## tRNA threonylcarbamoyladenosine dehydratase (tcdA), Escherichia coli

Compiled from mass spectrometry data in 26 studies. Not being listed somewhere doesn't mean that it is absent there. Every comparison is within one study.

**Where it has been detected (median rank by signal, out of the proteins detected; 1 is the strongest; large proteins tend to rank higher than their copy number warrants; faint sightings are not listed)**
• cultured cells (Escherichia coli with Escherichia virus T7)  rank 990 of 2700 (1 study)
• cultured cells  rank 1300 of 2100 (20 studies, middle half 1100 to 1400)
• cultured cells (Escherichia coli with Escherichia phage hildybeyeler)  rank 1600 of 2400 (1 study)
• biofilm  rank 1600 of 2400 (1 study)

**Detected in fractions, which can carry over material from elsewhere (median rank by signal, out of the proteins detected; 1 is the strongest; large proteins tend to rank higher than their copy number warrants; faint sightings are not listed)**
• cultured cells, OOPS interphase  rank 260 of 1100 (1 study)

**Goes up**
• Escherichia coli W3110 Δrha cells carrying a rhamnose-inducible expression vector, grown in LB | periplasmic hGH production (PhoA signal peptide) vs empty vector | quantified only in PhoA-hGH (n=3)
• Escherichia coli K-12 MG1655 cells grown in MOPS glucose minimal medium | aerobic vs anaerobic growth, wild type | 1.7x (n=3)
• Escherichia coli K-12 cells growing in LB | 90 min outgrowth vs stationary phase (0 min) | 3.2x (n=2)
• Escherichia coli MG1655 cultures grown to mid-log phase | rpoB H526Y mutant vs wild type | 1.8x (n=3)
• Escherichia coli ATCC 25922 grown to early stationary phase in Mueller-Hinton broth | nitroxoline-resistant mutant M10 vs wild type | 1.7x (n=4)
• Escherichia coli ATCC 25922 cells grown in LB to early stationary phase | corramycin (0.125x MIC) vs DMSO | 1.7x (n=4)

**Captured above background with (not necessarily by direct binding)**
• soluble lysate of Escherichia coli on Ni-NTA columns | Resc4 pull-down vs column without bait | quantified only in Resc4 bait (n=2)